== Intraflagellar transport protein 70A1 (Ift70a1), Mus musculus ==

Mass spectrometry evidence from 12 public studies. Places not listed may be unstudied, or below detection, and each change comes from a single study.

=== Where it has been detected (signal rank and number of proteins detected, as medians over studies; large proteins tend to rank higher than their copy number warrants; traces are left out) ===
  round spermatids; rank 1800 of 6100 (2 studies, 1400 to 2200)
  testis; rank 4500 of 9500 (2 studies, 3600 to 5400)
  somites; rank 4500 of 7500 (1 study)
  spermatogonia; rank 4600 of 7300 (1 study)
  spermatocytes; rank 4600 of 7000 (1 study)
  lung; rank 5500 of 9700 (1 study)
  neural progenitor cells; rank 4400 of 6300 (1 study)
  posterior presomitic mesoderm; rank 4800 of 7400 (1 study)
  embryonic fibroblasts; rank 4900 of 7300 (2 studies, 4600 to 5100)
  anterior presomitic mesoderm; rank 5000 of 7500 (1 study)
  C2C12 cells; rank 5000 of 7200 (1 study)
  glomeruli; rank 6100 of 9700 (1 study)

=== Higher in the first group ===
  zygotene vs leptotene spermatocytes [sorted male germ cells from mouse testis]: 1.7-fold (n=3)
  early pachytene vs zygotene spermatocytes [sorted male germ cells from mouse testis]: 2-fold (n=3)

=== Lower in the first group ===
  round spermatids vs late diplotene spermatocytes [sorted male germ cells from mouse testis]: 1.5-fold (n=3)
  young plasma sEV injection vs PBS injection [testis of 21-month-old male C57BL/6J mice]: 1.6-fold (n=4)